**Mob3c (MOB kinase activator 3C), Mus musculus**

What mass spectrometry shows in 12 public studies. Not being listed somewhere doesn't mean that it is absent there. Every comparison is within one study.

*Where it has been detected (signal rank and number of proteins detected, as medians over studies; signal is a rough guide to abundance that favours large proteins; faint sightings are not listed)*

* lung  #3200 of 6800 (2 studies, 2500 to 3800)
* microglia  #3800 of 6400 (2 studies, 3700 to 3900)
* liver  #5300 of 9600 (2 studies, 3600 to 6900)

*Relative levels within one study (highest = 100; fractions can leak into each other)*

* microglia 100, BV-2 cells 23

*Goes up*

* splenic follicular B cells from mice, sorted and activated in culture with anti-IgM and IL-4 for 24 h; Myc knockout vs control: 1.7-fold (n=3)
* cytoplasmic fraction of bone marrow cells from INR leukemic mice co-cultured with bone marrow endothelial cells; Compound 27 Elovl1 inhibitor (5 days) vs vehicle: 1.9-fold (n=3)
* membrane fraction of bone marrow cells from INR leukemic mice co-cultured with bone marrow endothelial cells; Compound 27 Elovl1 inhibitor (7 days) vs vehicle: 2.2-fold (n=3)
* bone marrow-derived macrophages differentiated in vitro with M-CSF from C57BL/6J mice; LPS (10 ng/ml, 24 h) vs untreated: 1.6-fold (n=4)

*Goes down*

* primary B cells from mouse lymph nodes; activated vs naive: quantified only in Naive (n=3)
* Lin-negative leukemia stem cells sorted from spleens of leukemic mice; Slc6a6 (TauT) knockout vs wild type: 2.2-fold (n=5)
* liver of mice; CDAHFD vs regular chow: 1.6-fold (n=6)

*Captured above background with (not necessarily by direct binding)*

* anti-HA pull-downs from immortalized mouse embryonic fibroblasts; LysoTag lysosome IP vs mock IP, VPS35 D620N: quantified only in D620N lysosome IP (n=6)